# Proteins in large extracellular vesicles released by PBS-treated rat H9c2 cardiomyoblasts (1 to 278 of 557)

H9c2 is a myoblast line derived from embryonic rat heart and is widely used as a stand-in for cardiomyocytes. Here the cells were serum-starved and then given PBS, the control condition for lipopolysaccharide preconditioning. Their culture medium was cleared of cells and debris by low-speed spins, and large extracellular vesicles were pelleted at 10,000 g and washed.

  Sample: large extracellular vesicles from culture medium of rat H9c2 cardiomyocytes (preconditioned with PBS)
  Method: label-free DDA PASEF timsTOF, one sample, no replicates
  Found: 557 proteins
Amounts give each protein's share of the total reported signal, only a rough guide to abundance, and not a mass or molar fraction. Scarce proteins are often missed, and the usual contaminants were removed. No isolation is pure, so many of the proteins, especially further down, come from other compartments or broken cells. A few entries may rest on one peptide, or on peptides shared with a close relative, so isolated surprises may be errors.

Rank,Gene,Protein id,Protein,Amount (%),Known location
1,Actg1,P63260,"Actin, cytoplasmic 2",4,cytoplasm and cytoskeleton
2,Anxa2,P07356,Annexin A2,2,secreted and extracellular space
3,Anxa1,P10107,Annexin A1,1.8,nucleus and cytoplasm
4,Eef1a1,P10126,Elongation factor 1-alpha 1,1.2,cytoplasm and nucleus
5,Flna,Q8BTM8,Filamin-A,1.2,cytoplasm and cell cortex
6,Myh9,Q8VDD5,Myosin-9,1.1,cytoplasm and cytoskeleton
7,Tubb4b,P68372,Tubulin beta-4B chain,1,cytoplasm and cytoskeleton
8,Anxa6,P14824,Annexin A6,1,cytoplasm and melanosome
9,Mfge8,P21956,Lactadherin,1,membrane and secreted
10,Gapdh,P16858,Glyceraldehyde-3-phosphate dehydrogenase,0.94,cytoplasm and cytosol
11,Vim,P20152,Vimentin,0.94,cytoplasm and cytoskeleton
12,Acta2,P62737,"Actin, aortic smooth muscle",0.92,cytoplasm and cytoskeleton
13,Lgals1,P16045,Galectin-1,0.91,secreted and extracellular space
14,Calm1,P0DP26,Calmodulin-1,0.87,cytoplasm and cytoskeleton
15,Tuba1b,P05213,Tubulin alpha-1B chain,0.86,cytoplasm and cytoskeleton
16,Cfl1,P18760,Cofilin-1,0.85,nucleus and cytoplasm
17,Actn1,Q7TPR4,Alpha-actinin-1,0.85,cytoplasm and cytoskeleton
18,Cand1,Q6ZQ38,Cullin-associated NEDD8-dissociated protein 1,0.81,cytoplasm and nucleus
19,Flnc,Q8VHX6,Filamin-C,0.75,cytoplasm and membrane
20,Hspa8,P63017,Heat shock cognate 71 kDa protein,0.73,cytoplasm and melanosome
21,Hsp90ab1,P11499,Heat shock protein HSP 90-beta,0.69,cytoplasm and melanosome
22,Ncam1,P13595,Neural cell adhesion molecule 1,0.66,cell membrane
23,Anxa5,P48036,Annexin A5,0.63,
24,Myl6,Q60605,Myosin light polypeptide 6,0.6,
25,Eno1,P17182,Alpha-enolase,0.6,cytoplasm and cell membrane
26,Tpm3,P21107,Tropomyosin alpha-3 chain,0.59,cytoplasm and cytoskeleton
27,Atp1a1,Q8VDN2,Sodium/potassium-transporting ATPase subunit alpha-1,0.57,cell membrane and basolateral cell membrane
28,Ubb,P0CG49,Polyubiquitin-B,0.56,cytoplasm and nucleus
29,Ppia,P17742,Peptidyl-prolyl cis-trans isomerase A,0.56,cytoplasm and secreted
30,Col1a2,Q01149,Collagen alpha-2(I) chain,0.56,secreted and extracellular space
31,Pkm,P52480,Pyruvate kinase PKM,0.55,cytoplasm and nucleus
32,Col1a1,P11087,Collagen alpha-1(I) chain,0.55,secreted and extracellular space
33,Myl11,P97457,Myosin regulatory light chain 11,0.53,
34,Pfn1,P62962,Profilin-1,0.53,cytoplasm and cytoskeleton
35,Anxa4,P97429,Annexin A4,0.51,zymogen granule membrane
36,Aldoa,P05064,Fructose-bisphosphate aldolase A,0.5,cytoplasm and myofibril
37,Tpm2,P58774,Tropomyosin beta chain,0.49,cytoplasm and cytoskeleton
38,Msn,P26041,Moesin,0.49,cell membrane and cytoplasm
39,Myl12b,Q3THE2,Myosin regulatory light chain 12B,0.47,
40,Pdia3,P27773,Protein disulfide-isomerase A3,0.47,endoplasmic reticulum and melanosome
41,Ca3,P16015,Carbonic anhydrase 3,0.47,cytoplasm
42,Pgk1,P09411,Phosphoglycerate kinase 1,0.47,cytoplasm and cytosol
43,Hspb1,P14602,Heat shock protein beta-1,0.44,cytoplasm and nucleus
44,Itgb1,P09055,Integrin beta-1,0.44,cell membrane and cell projection
45,Cltc,Q68FD5,Clathrin heavy chain 1,0.44,cytoplasmic vesicle membrane and membrane
46,Gnai2,P08752,Guanine nucleotide-binding protein G(i) subunit alpha-2,0.43,cytoplasm and cytoskeleton
47,Aldh9a1,Q9JLJ2,4-trimethylaminobutyraldehyde dehydrogenase,0.43,cytoplasm and cytosol
48,Gnb2,P62880,Guanine nucleotide-binding protein G(I)/G(S)/G(T) subunit beta-2,0.41,cytoplasm and perinuclear region
49,Tagln2,Q9WVA4,Transgelin-2,0.41,
50,Eef2,P58252,Elongation factor 2,0.4,cytoplasm and nucleus
51,Ywhaz,P63101,14-3-3 protein zeta/delta,0.4,cytoplasm and melanosome
52,Nme2,Q01768,Nucleoside diphosphate kinase B,0.4,cytoplasm and cell projection
53,Sod1,P08228,Superoxide dismutase [Cu-Zn],0.39,cytoplasm and nucleus
54,Mme,Q61391,Neprilysin,0.39,cell membrane
55,Myo1c,Q9WTI7,Unconventional myosin-Ic,0.38,cytoplasm and nucleus
56,Tpm1,P58771,Tropomyosin alpha-1 chain,0.38,cytoplasm and cytoskeleton
57,Rdx,P26043,Radixin,0.38,cell membrane and cytoplasm
58,Ran,P62827,GTP-binding nuclear protein Ran,0.37,nucleus and cytoplasm
59,Rap1b,Q99JI6,Ras-related protein Rap-1b,0.36,cell membrane and cytoplasm
60,Myof,Q69ZN7,Myoferlin,0.35,cell membrane and nucleus
61,Rab7a,P51150,Ras-related protein Rab-7a,0.35,cytoplasmic vesicle and phagosome membrane
62,Dstn,Q9R0P5,Destrin,0.34,
63,Aars1,Q8BGQ7,"Alanine--tRNA ligase, cytoplasmic",0.34,cytoplasm and nucleus
64,Hnrnph1,O35737,Heterogeneous nuclear ribonucleoprotein H,0.33,nucleus and nucleoplasm
65,Ldha,P06151,L-lactate dehydrogenase A chain,0.32,cytoplasm
66,Hnrnpf,Q9Z2X1,Heterogeneous nuclear ribonucleoprotein F,0.32,nucleus and nucleoplasm
67,Tubb2a,Q7TMM9,Tubulin beta-2A chain,0.32,cytoplasm and cytoskeleton
68,Hsph1,Q61699,Heat shock protein 105 kDa,0.31,cytoplasm and nucleus
69,Tubb5,P99024,Tubulin beta-5 chain,0.31,cytoplasm and cytoskeleton
70,Gpc4,P51655,Glypican-4,0.31,cell membrane and secreted
71,H4c1,P62806,Histone H4,0.31,nucleus and chromosome
72,Rhoc,Q62159,Rho-related GTP-binding protein RhoC,0.3,cell membrane and cleavage furrow
73,Eef1g,Q9D8N0,Elongation factor 1-gamma,0.3,
74,Ywhae,P62259,14-3-3 protein epsilon,0.3,nucleus and cytoplasm
75,Arhgdia,Q99PT1,Rho GDP-dissociation inhibitor 1,0.3,cytoplasm
76,S100a6,P14069,Protein S100-A6,0.3,nucleus and cytoplasm
77,Tpm4,Q6IRU2,Tropomyosin alpha-4 chain,0.3,cytoplasm and cytoskeleton
78,Dpysl3,Q62188,Dihydropyrimidinase-related protein 3,0.3,cytoplasm and cell projection
79,Fscn1,Q61553,Fascin,0.29,cytoplasm and cytosol
80,Prdx1,P35700,Peroxiredoxin-1,0.29,cytoplasm
81,Gdi2,Q61598,Rab GDP dissociation inhibitor beta,0.29,cytoplasm and membrane
82,Vcp,Q01853,Transitional endoplasmic reticulum ATPase,0.29,cytoplasm and cytosol
83,Rpsa,P14206,Small ribosomal subunit protein uS2,0.29,cell membrane and cytoplasm
84,Prdx2,Q61171,Peroxiredoxin-2,0.29,cytoplasm
85,Myh1,Q5SX40,Myosin-1,0.29,cytoplasm and myofibril
86,Lmna,P48678,Prelamin-A/C,0.29,nucleus and nucleoplasm
87,Ptgfrn,Q9WV91,Prostaglandin F2 receptor negative regulator,0.29,endoplasmic reticulum and Golgi
88,Clic1,Q9Z1Q5,Chloride intracellular channel protein 1,0.28,nucleus and cytoplasm
89,Fn1,P11276,Fibronectin,0.28,secreted and extracellular space
90,Rps6,P62754,Small ribosomal subunit protein eS6,0.28,cytoplasm and nucleus
91,Cct8,P42932,T-complex protein 1 subunit theta,0.28,cytoplasm and cytoskeleton
92,Plec,Q9QXS1,Plectin,0.28,cytoplasm and cytoskeleton
93,Hsp90aa1,P07901,Heat shock protein HSP 90-alpha,0.28,nucleus and cytoplasm
94,Atp1b1,P14094,Sodium/potassium-transporting ATPase subunit beta-1,0.28,cell membrane and apical cell membrane
95,Niban1,Q3UW53,Protein Niban 1,0.28,cytoplasm and membrane
96,Vat1,Q62465,Synaptic vesicle membrane protein VAT-1 homolog,0.28,cytoplasm and mitochondrion
97,Hspa4,Q61316,Heat shock 70 kDa protein 4,0.27,cytoplasm
98,Pgam1,Q9DBJ1,Phosphoglycerate mutase 1,0.27,
99,Rps8,P62242,Small ribosomal subunit protein eS8,0.27,cytoplasm and membrane
100,Rps3,P62908,Small ribosomal subunit protein uS3,0.27,cytoplasm and nucleus
101,Vcl,Q64727,Vinculin,0.27,cell membrane and cell junction
102,Actn4,P57780,Alpha-actinin-4,0.27,nucleus and cytoplasm
103,Cdh13,Q9WTR5,Cadherin-13,0.27,cell membrane and cytoplasm
104,Basp1,Q91XV3,Brain acid soluble protein 1,0.27,cell membrane and cell projection
105,Ywhab,Q9CQV8,14-3-3 protein beta/alpha,0.27,cytoplasm and melanosome
106,Rack1,P68040,Small ribosomal subunit protein RACK1,0.26,cell membrane and cytoplasm
107,Rab5b,P61021,Ras-related protein Rab-5B,0.26,cell membrane and early endosome membrane
108,Ddx5,Q61656,Probable ATP-dependent RNA helicase DDX5,0.26,nucleus and nucleolus
109,Rps4x,P62702,Small ribosomal subunit protein eS4,0.26,cytoplasm and nucleus
110,Ehd4,Q9EQP2,EH domain-containing protein 4,0.26,early endosome membrane and recycling endosome membrane
111,Actb,P60710,"Actin, cytoplasmic 1",0.26,cytoplasm and cytoskeleton
112,Set,Q9EQU5,Protein SET,0.26,cytoplasm and cytosol
113,Serpinh1,P19324,Serpin H1,0.25,endoplasmic reticulum
114,Hnrnpk,P61979,Heterogeneous nuclear ribonucleoprotein K,0.25,cytoplasm and nucleus
115,Anxa11,P97384,Annexin A11,0.25,cytoplasm and melanosome
116,Rab1a,P62821,Ras-related protein Rab-1A,0.25,Golgi and endoplasmic reticulum
117,Pcbp2,Q61990,Poly(rC)-binding protein 2,0.25,nucleus and cytoplasm
118,Tagln,P37804,Transgelin,0.24,cytoplasm
119,Cdc42,P60766,Cell division control protein 42 homolog,0.24,cell membrane and midbody
120,Rplp0,P14869,Large ribosomal subunit protein uL10,0.24,nucleus and cytoplasm
121,Iqgap1,Q9JKF1,Ras GTPase-activating-like protein IQGAP1,0.24,cell membrane and nucleus
122,Ywhah,P68510,14-3-3 protein eta,0.24,cytoplasm
123,Cct4,P80315,T-complex protein 1 subunit delta,0.24,cytoplasm and melanosome
124,Uba1,Q02053,Ubiquitin-like modifier-activating enzyme 1,0.24,cytoplasm and mitochondrion
125,Icam1,P13597,Intercellular adhesion molecule 1,0.24,membrane
126,Hnrnpu,Q8VEK3,Heterogeneous nuclear ribonucleoprotein U,0.24,nucleus and chromosome
127,Ywhaq,P68254,14-3-3 protein theta,0.23,cytoplasm
128,Wdr1,O88342,WD repeat-containing protein 1,0.23,cytoplasm and cytoskeleton
129,Clic4,Q9QYB1,Chloride intracellular channel protein 4,0.23,cytoplasm and cytoskeleton
130,Dpp3,Q99KK7,Dipeptidyl peptidase 3,0.23,cytoplasm and cytosol
131,Cct2,P80314,T-complex protein 1 subunit beta,0.23,cytoplasm
132,Mdh1,P14152,"Malate dehydrogenase, cytoplasmic",0.23,cytoplasm and cytosol
133,Rps9,Q6ZWN5,Small ribosomal subunit protein uS4,0.22,cytoplasm and nucleus
134,Rps15a,P62245,Small ribosomal subunit protein uS8,0.22,cytoplasm and nucleus
135,Tln1,P26039,Talin-1,0.22,cell projection and ruffle membrane
136,Slc1a4,O35874,Neutral amino acid transporter A,0.22,membrane and melanosome
137,Stip1,Q60864,Stress-induced-phosphoprotein 1,0.22,cytoplasm and nucleus
138,Syncrip,Q7TMK9,Heterogeneous nuclear ribonucleoprotein Q,0.22,nucleus and nucleoplasm
139,Tcp1,P11983,T-complex protein 1 subunit alpha,0.22,cytoplasm and cytosol
140,Rac1,P63001,Ras-related C3 botulinum toxin substrate 1,0.21,cell membrane and melanosome
141,Myh10,Q61879,Myosin-10,0.21,cell projection and lamellipodium
142,Actr3,Q99JY9,Actin-related protein 3,0.21,cytoplasm and cytoskeleton
143,Tubb6,Q922F4,Tubulin beta-6 chain,0.21,cytoplasm and cytoskeleton
144,Npm1,Q61937,Nucleophosmin,0.21,nucleus and nucleolus
145,Cct7,P80313,T-complex protein 1 subunit eta,0.21,cytoplasm
146,Rps2,P25444,Small ribosomal subunit protein uS5,0.21,cytoplasm and nucleus
147,Gstm1,P10649,Glutathione S-transferase Mu 1,0.21,cytoplasm
148,Eif4a1,P60843,Eukaryotic initiation factor 4A-I,0.21,cytoplasm and perinuclear region
149,Hspa5,P20029,Endoplasmic reticulum chaperone BiP,0.2,endoplasmic reticulum and melanosome
150,Cct3,P80318,T-complex protein 1 subunit gamma,0.2,cytoplasm
151,Dpysl2,O08553,Dihydropyrimidinase-related protein 2,0.2,cytoplasm and cytosol
152,S100a10,P08207,Protein S100-A10,0.2,
153,Rpl4,Q9D8E6,Large ribosomal subunit protein uL4,0.2,cytoplasm
154,Hnrnpa2b1,O88569,Heterogeneous nuclear ribonucleoproteins A2/B1,0.2,nucleus and nucleoplasm
155,Ckm,P07310,Creatine kinase M-type,0.2,cytoplasm
156,Slc3a2,P10852,Amino acid transporter heavy chain SLC3A2,0.2,apical cell membrane and cell membrane
157,Hsp90b1,P08113,Endoplasmin,0.2,endoplasmic reticulum and sarcoplasmic reticulum lumen
158,Rps18,P62270,Small ribosomal subunit protein uS13,0.19,cytoplasm
159,Arf3,P61205,ADP-ribosylation factor 3,0.19,Golgi and cytoplasm
160,Gnb1,P62874,Guanine nucleotide-binding protein G(I)/G(S)/G(T) subunit beta-1,0.19,
161,Hspd1,P63038,"60 kDa heat shock protein, mitochondrial",0.19,mitochondrion
162,Ptk7,Q8BKG3,Inactive tyrosine-protein kinase 7,0.19,membrane and cell junction
163,Dync1h1,Q9JHU4,Cytoplasmic dynein 1 heavy chain 1,0.19,cytoplasm and cytoskeleton
164,H2bc7,P10853,Histone H2B type 1-F/J/L,0.19,nucleus and chromosome
165,Steap3,Q8CI59,Metalloreductase STEAP3,0.19,endosome membrane
166,H1-2,P15864,Histone H1.2,0.19,nucleus and chromosome
167,Gnas,P63094,Guanine nucleotide-binding protein G(s) subunit alpha isoforms short,0.19,cell membrane
168,Anxa7,Q07076,Annexin A7,0.19,
169,Rpl13,P47963,Large ribosomal subunit protein eL13,0.18,cytoplasm
170,Col3a1,P08121,Collagen alpha-1(III) chain,0.18,secreted and extracellular space
171,Rpl3,P27659,Large ribosomal subunit protein uL3,0.18,nucleus and nucleolus
172,Phgdh,Q61753,D-3-phosphoglycerate dehydrogenase,0.18,
173,Rps3a,P97351,Small ribosomal subunit protein eS1,0.18,cytoplasm and nucleus
174,Kpnb1,P70168,Importin subunit beta-1,0.18,cytoplasm and nucleus
175,Gnai3,Q9DC51,Guanine nucleotide-binding protein G(i) subunit alpha-3,0.18,cytoplasm and cell membrane
176,Eprs1,Q8CGC7,Bifunctional glutamate/proline--tRNA ligase,0.18,cytoplasm and cytosol
177,Rras,P10833,Ras-related protein R-Ras,0.18,cell membrane
178,Ldhb,P16125,L-lactate dehydrogenase B chain,0.18,cytoplasm and mitochondrion
179,Atp2b1,G5E829,Plasma membrane calcium-transporting ATPase 1,0.18,cell membrane and basolateral cell membrane
180,Psap,Q61207,Prosaposin,0.18,secreted and lysosome
181,Pdia6,Q922R8,Protein disulfide-isomerase A6,0.18,endoplasmic reticulum and cell membrane
182,Rps11,P62281,Small ribosomal subunit protein uS17,0.17,cytoplasm and nucleus
183,Prdx6,O08709,Peroxiredoxin-6,0.17,cytoplasm and lysosome
184,Pcbp1,P60335,Poly(rC)-binding protein 1,0.17,nucleus and cytoplasm
185,Cct6a,P80317,T-complex protein 1 subunit zeta,0.17,cytoplasm
186,Arf5,P84084,ADP-ribosylation factor 5,0.17,Golgi and cytoplasm
187,Sfpq,Q8VIJ6,"Splicing factor, proline- and glutamine-rich",0.17,nucleus and cytoplasm
188,Rplp2,P99027,Large ribosomal subunit protein P2,0.17,
189,Tmsb10,Q6ZWY8,Thymosin beta-10,0.16,cytoplasm and cytoskeleton
190,Ybx1,P62960,Y-box-binding protein 1,0.16,cytoplasm and nucleus
191,S100a11,P50543,Protein S100-A11,0.16,cytoplasm and nucleus
192,Itga7,Q61738,Integrin alpha-7,0.16,membrane
193,Rpl18,P35980,Large ribosomal subunit protein eL18,0.16,cytoplasm and cytosol
194,Cap1,P40124,Adenylyl cyclase-associated protein 1,0.16,cell membrane
195,Rps17,P63276,Small ribosomal subunit protein eS17,0.16,cytoplasm and nucleus
196,Fhl1,P97447,Four and a half LIM domains protein 1,0.16,cytoplasm and nucleus
197,Tpt1,P63028,Translationally-controlled tumor protein,0.16,cytoplasm
198,Myo1d,Q5SYD0,Unconventional myosin-Id,0.16,cytoplasm and perikaryon
199,Pgd,Q9DCD0,"6-phosphogluconate dehydrogenase, decarboxylating",0.16,cytoplasm
200,Atic,Q9CWJ9,Bifunctional purine biosynthesis protein ATIC,0.16,cytoplasm and cytosol
201,Rpl7a,P12970,Large ribosomal subunit protein eL8,0.16,cytoplasm
202,Snd1,Q78PY7,Staphylococcal nuclease domain-containing protein 1,0.16,cytoplasm and nucleus
203,Dbi,P31786,Acyl-CoA-binding protein,0.16,endoplasmic reticulum and Golgi
204,Txn,P10639,Thioredoxin,0.16,nucleus and cytoplasm
205,Naca,P70670,"Nascent polypeptide-associated complex subunit alpha, muscle-specific form",0.15,cytoplasm and nucleus
206,Stat1,P42225,Signal transducer and activator of transcription 1,0.15,cytoplasm and nucleus
207,Myl1,P05977,"Myosin light chain 1/3, skeletal muscle isoform",0.15,
208,Ywhag,P61982,14-3-3 protein gamma,0.15,cytoplasm and cytosol
209,Pabpc1,P29341,Polyadenylate-binding protein 1,0.15,cytoplasm and stress granule
210,Anxa3,O35639,Annexin A3,0.15,
211,Rpl11,Q9CXW4,Large ribosomal subunit protein uL5,0.15,nucleus and nucleolus
212,Cct5,P80316,T-complex protein 1 subunit epsilon,0.15,cytoplasm and cytoskeleton
213,Rpl23,P62830,Large ribosomal subunit protein uL14,0.15,cytoplasm
214,Pebp1,P70296,Phosphatidylethanolamine-binding protein 1,0.15,cytoplasm
215,Eef1d,P57776,Elongation factor 1-delta,0.15,nucleus
216,Akr1b1,P45376,Aldo-keto reductase family 1 member B1,0.14,cytoplasm
217,Srsf1,Q6PDM2,Serine/arginine-rich splicing factor 1,0.14,cytoplasm and nucleus
218,Rab11b,P46638,Ras-related protein Rab-11B,0.14,recycling endosome membrane and cytoplasmic vesicle
219,Rps19,Q9CZX8,Small ribosomal subunit protein eS19,0.14,cytoplasm and nucleus
220,Kif5b,Q61768,Kinesin-1 heavy chain,0.14,cytoplasm and cytoskeleton
221,Mapk1,P63085,Mitogen-activated protein kinase 1,0.14,cytoplasm and cytoskeleton
222,Taldo1,Q93092,Transaldolase,0.14,nucleus and cytoplasm
223,Rnh1,Q91VI7,Ribonuclease inhibitor,0.14,cytoplasm and nucleus
224,Rpl17,Q9CPR4,Large ribosomal subunit protein uL22,0.14,cytoplasm
225,Plcd1,Q8R3B1,"1-phosphatidylinositol 4,5-bisphosphate phosphodiesterase delta-1",0.14,
226,Cacna2d1,O08532,Voltage-dependent calcium channel subunit alpha-2/delta-1,0.14,membrane and cell membrane
227,Rpl8,P62918,Large ribosomal subunit protein uL2,0.14,cytoplasm
228,Khdrbs1,Q60749,"KH domain-containing, RNA-binding, signal transduction-associated protein 1",0.14,nucleus and cytoplasm
229,Arpc4,P59999,Actin-related protein 2/3 complex subunit 4,0.13,cytoplasm and cytoskeleton
230,Rras2,P62071,Ras-related protein R-Ras2,0.13,cell membrane and Golgi
231,Rps14,P62264,Small ribosomal subunit protein uS11,0.13,cytoplasm and nucleus
232,Ddb1,Q3U1J4,DNA damage-binding protein 1,0.13,cytoplasm and nucleus
233,G6pdx,Q00612,Glucose-6-phosphate 1-dehydrogenase X,0.13,cytoplasm and cytosol
234,Copa,Q8CIE6,Coatomer subunit alpha,0.13,cytoplasm and Golgi
235,Rpl6,P47911,Large ribosomal subunit protein eL6,0.13,cytoplasm and cytosol
236,Psat1,Q99K85,Phosphoserine aminotransferase,0.13,
237,Gpc6,Q9R087,Glypican-6,0.13,cell membrane and secreted
238,Fth1,P09528,Ferritin heavy chain,0.12,cytoplasm and cytoplasmic vesicle
239,Rps5,P97461,Small ribosomal subunit protein uS7,0.12,cytoplasm and nucleus
240,Marcks,P26645,Myristoylated alanine-rich C-kinase substrate,0.12,cell membrane and cytoplasm
241,Actg2,P63268,"Actin, gamma-enteric smooth muscle",0.12,cytoplasm and cytoskeleton
242,Actr2,P61161,Actin-related protein 2,0.12,cytoplasm and cytoskeleton
243,Capza2,P47754,F-actin-capping protein subunit alpha-2,0.12,
244,Ezr,P26040,Ezrin,0.12,apical cell membrane and cell projection
245,Glipr2,Q9CYL5,Golgi-associated plant pathogenesis-related protein 1,0.12,Golgi
246,Tuba4a,P68368,Tubulin alpha-4A chain,0.12,cytoplasm and cytoskeleton
247,Hnrnpa1,P49312,Heterogeneous nuclear ribonucleoprotein A1,0.12,nucleus and cytoplasm
248,Rps21,Q9CQR2,Small ribosomal subunit protein eS21,0.12,cytoplasm and cytosol
249,Cavin1,O54724,Caveolae-associated protein 1,0.12,membrane and caveola
250,Rpl12,P35979,Large ribosomal subunit protein uL11,0.12,cytoplasm
251,Rpl31,P62900,Large ribosomal subunit protein eL31,0.11,cytoplasm
252,Akr1a1,Q9JII6,Aldo-keto reductase family 1 member A1,0.11,cytoplasm and cytosol
253,H2ac20,Q64523,Histone H2A type 2-C,0.11,nucleus and chromosome
254,Rab2a,P53994,Ras-related protein Rab-2A,0.11,endoplasmic reticulum and melanosome
255,Rpl14,Q9CR57,Large ribosomal subunit protein eL14,0.11,cytoplasm
256,Ncl,P09405,Nucleolin,0.11,nucleus and nucleolus
257,Rpl26,P61255,Large ribosomal subunit protein uL24,0.11,cytoplasm
258,Prkcsh,O08795,Glucosidase 2 subunit beta,0.11,endoplasmic reticulum
259,Tpi1,P17751,Triosephosphate isomerase,0.11,cytoplasm
260,Psma7,Q9Z2U0,Proteasome subunit alpha type-7,0.11,cytoplasm and nucleus
261,Snx2,Q9CWK8,Sorting nexin-2,0.11,early endosome membrane and cell projection
262,Nars1,Q8BP47,"Asparagine--tRNA ligase, cytoplasmic",0.11,cytoplasm
263,Farp1,F8VPU2,"FERM, ARHGEF and pleckstrin domain-containing protein 1",0.11,cell membrane and synapse
264,Itga5,P11688,Integrin alpha-5,0.11,cell membrane and cell junction
265,Eef1b,O70251,Elongation factor 1-beta,0.11,
266,Epha2,Q03145,Ephrin type-A receptor 2,0.11,cell membrane and cell projection
267,Rab14,Q91V41,Ras-related protein Rab-14,0.1,recycling endosome and early endosome membrane
268,Cd44,P15379,CD44 antigen,0.1,cell membrane and cell projection
269,Blvrb,Q923D2,Flavin reductase (NADPH),0.1,cytoplasm
270,Pcolce,Q61398,Procollagen C-endopeptidase enhancer 1,0.1,secreted
271,Pls3,Q99K51,Plastin-3,0.1,cytoplasm
272,Atp2a2,O55143,Sarcoplasmic/endoplasmic reticulum calcium ATPase 2,0.1,endoplasmic reticulum and sarcoplasmic reticulum membrane
273,Plxnb2,B2RXS4,Plexin-B2,0.099,cell membrane
274,Rtn4,Q99P72,Reticulon-4,0.099,endoplasmic reticulum and cell membrane
275,Rpl10,Q6ZWV3,Large ribosomal subunit protein uL16,0.098,cytoplasm
276,Rps12,P63323,Small ribosomal subunit protein eS12,0.098,nucleus and nucleolus
277,Tspan6,O70401,Tetraspanin-6,0.098,membrane
278,Rab10,P61027,Ras-related protein Rab-10,0.098,cytoplasmic vesicle membrane and Golgi

Cytoskeletal proteins (cytoplasmic actin, filamin-A, non-muscle myosin-9, tubulins) and several annexins (A1, A2, A4, A5, A6) are among the most abundant, along with lactadherin; integrin beta-1 is present at a lower share. This fits large vesicles that bud from the plasma membrane. Type I collagen chains are also prominent, probably secreted matrix that pellets with the vesicles at this speed, since a 10,000 g pellet is a crude preparation.